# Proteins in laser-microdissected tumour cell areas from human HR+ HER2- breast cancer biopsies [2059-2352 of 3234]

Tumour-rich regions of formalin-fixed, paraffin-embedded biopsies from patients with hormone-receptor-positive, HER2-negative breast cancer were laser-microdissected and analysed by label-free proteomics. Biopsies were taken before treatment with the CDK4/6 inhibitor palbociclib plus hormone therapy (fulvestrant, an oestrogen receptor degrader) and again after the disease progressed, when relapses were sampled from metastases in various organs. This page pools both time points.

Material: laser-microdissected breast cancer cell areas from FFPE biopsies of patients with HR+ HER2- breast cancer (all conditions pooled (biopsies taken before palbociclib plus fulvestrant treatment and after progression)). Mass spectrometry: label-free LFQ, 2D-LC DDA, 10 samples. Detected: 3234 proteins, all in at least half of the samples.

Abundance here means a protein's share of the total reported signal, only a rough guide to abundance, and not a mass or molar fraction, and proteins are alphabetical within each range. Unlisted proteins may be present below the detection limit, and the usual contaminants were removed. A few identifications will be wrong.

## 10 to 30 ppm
ACOX3
ADK
AGA
AGK
AKAP12
AKAP9
ALG1
AMPD2
ANO10
AP1M1
AP2S1
APOL2
ARHGAP35
ARL2
ARL8A
ATP5MK
ATP6AP1
ATP6V1H
B3GAT3
BCKDHA
BOP1
BPHL
BPNT2
C11orf68
CA1
CD14
CD276
CD2BP2
CDC42BPB
CEACAM5
CFAP20
CHID1
CHMP5
CIAPIN1
CIB1
CLMN
CLPX
CLUH
CNBP
COA6
COASY
COG3
COG4
COG6
COPS5
CORO7
CSK
CST3
CSTF1
CSTF2
CUX1
CYP4Z1/CYP4Z2P
DCTN3
DCTPP1
DHRS4
DNAH11
DNAJC13
DNAJC5
DNAJC7
DNASE2
DRAP1
DST
ECHDC3
ECM1
EDC4
EEF1E1
EFEMP2
EIF2B1
EMC1
EMC2
ENDOD1
ENOPH1
EPN1
EPX
ERBB2
EXD2
F9
FARP1
FBLN2
FECH
FKBP11
FKBP15
FLYWCH2
FRMPD1
GALE
GAPVD1
GATAD2B
GATM
GBA1
GBP1
GDPD3
GET4
GGT2P/GGT3P/GGT1
GID8
GLS
GM2A
GMDS
GMPPA
GNAQ
GOLM2
GPRC5A
GRK2
GRWD1
GSK3A
GTF3C1
HCLS1
HECTD4
HGH1
HTATSF1
IFI16
IGFBP7
IK
IRAG1
IST1
ITGA1
ITPA
KDSR
KPNA1
KPNA3
L1RE1
LAD1
LEMD3
LIN7C
LLGL2
LMAN2L
LRRFIP2
LSS
LZTFL1
MAN2A1
MAP2K2
MARCKSL1
MARK2
MBNL1/MBNL2/MBNL3
METTL26
MIA2/CTAGE9/CTAGE6/…
MPG
MPO
MRPL11
MRPL14
MRPL15
MRPL18
MRPL22
MRPL24
MRPL27
MRPL38
MRPL40
MRPL58
MRPL9
MRPS26
MRPS27
MTIF2
MYG1
MYO18A
MYO1D
MYO1G
NAA25
NCEH1
NCOA5
NDRG3
NDUFB1
NDUFB11
NDUFB7
NDUFS6
NECTIN2
NUP107
NUP133
NUP214
NUP43
NUP54
OCLN
OGA
ORM2
OXR1
P3H1
PABPC4
PAK1
PAK2
PARN
PARP9
PDLIM3
PDS5A
PEF1
PEX19
PFAS
PFDN1
PGM3
PI4KA
PIN4
PITHD1
PITPNA
PLAA
POLDIP3
PON2
POP1
PPIL1
PPP3R1
PPP5C
PPP6C
PREB
PRKAR2B
PRPS1
PRPSAP1
PRPSAP2
PSMD10
PSMF1
PSPH
PTBP3
PTP4A2
PTPN11
PTPN23
PUS1
RAB3GAP1
RAB4B
RABEP1
RABGAP1
RAD23A
RBBP7
RBM10
RBP1
REEP6
RHOG
RMND1
RNF40
RPL37A/RPL37AP8
RSF1
RTF1
SCRN2
SDCBP
SERPINB9
SF3A2
SKIC2
SLC25A20
SMAP1
SMC2
SMTN
SNCG
SNRPC
SNRPF
SNX9
SPCS3
SPTLC2
SRSF4
ST3GAL1
STAM2
STAU2
STRN
STRN3
STX4
SUN2
SWAP70
SYMPK
SYNE2
TAF15
TAPBP
TARS2
TATDN1
TBC1D15
TBCC
TBCD
TBKBP1
TBL3
TCIRG1
THBS2
THYN1
TIMM10
TIMM23/TIMM23B
TIMP1
TJP1
TJP2
TMCO1
TMED5
TMEM119
TP53I11
TSNAX
TUBB3
TXN2
TXNRD2
UAP1
UBA3
UBL4A
UBQLN2
UCHL3
UFSP2
UQCC2
USP10
USP47
VAC14
VPS28
WBP11
WDR77
XPNPEP1
XPNPEP3
XPOT
YIPF4